snx-6 PX domain-containing protein in Caenorhabditis elegans [D9PTP5]

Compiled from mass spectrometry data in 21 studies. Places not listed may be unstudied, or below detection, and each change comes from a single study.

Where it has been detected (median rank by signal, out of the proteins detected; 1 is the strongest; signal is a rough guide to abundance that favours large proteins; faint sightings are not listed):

* young adult | no. 1100 of 5200 (2 studies, 1100 to 1200)
* whole animal | no. 1300 of 4700 (4 studies, 1100 to 1800)
* whole body | no. 1400 of 5100 (5 studies, 1000 to 2400)
* whole organism | no. 1400 of 4100 (6 studies, 1000 to 2100)
* embryo | no. 1100 of 1900 (1 study)
* larva | no. 1600 of 3300 (1 study)
* dauer larva | no. 1600 of 3100 (1 study)
* intestine | no. 1500 of 2100 (1 study)
* gonad | no. 1800 of 2700 (1 study)

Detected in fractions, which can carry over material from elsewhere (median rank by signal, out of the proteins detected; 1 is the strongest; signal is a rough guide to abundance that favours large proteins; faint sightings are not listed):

* whole-animal lysate, insoluble fraction | no. 700 of 2700 (1 study)

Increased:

* whole adult C. elegans worms | day 5 vs day 1 of adulthood, wild type | 1.6-fold (n=4)

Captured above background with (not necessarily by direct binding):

* antiserum co-immunoprecipitations from lysate of mixed-stage Caenorhabditis elegans worms | Sip1 pull-down vs pre-immune serum control, at 20 °C | 6.2-fold (n=3)
* antiserum co-immunoprecipitations from lysate of mixed-stage Caenorhabditis elegans worms | Hsp16.2 pull-down vs pre-immune serum control, at 20 °C | 10-fold (n=3)
* antiserum co-immunoprecipitations from lysate of mixed-stage Caenorhabditis elegans worms | Sip1 pull-down vs pre-immune serum control, at 37 °C | 2.6-fold (n=3)